## Fjoh_2921 – OmpA/MotB domain protein, Flavobacterium johnsoniae [A5FFS2]

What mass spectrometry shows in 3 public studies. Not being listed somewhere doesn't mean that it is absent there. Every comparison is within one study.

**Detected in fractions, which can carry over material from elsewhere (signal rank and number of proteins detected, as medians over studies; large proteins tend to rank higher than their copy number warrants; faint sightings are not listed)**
  cultured cells, outer membrane  no. 10 of 1800 (1 study)
  cultured cells, membranes  no. 39 of 1700 (2 studies, 23 to 55)
  cultured cells, soluble fraction  no. 320 of 2400 (1 study)
  cultured cells, culture medium  no. 250 of 1200 (1 study)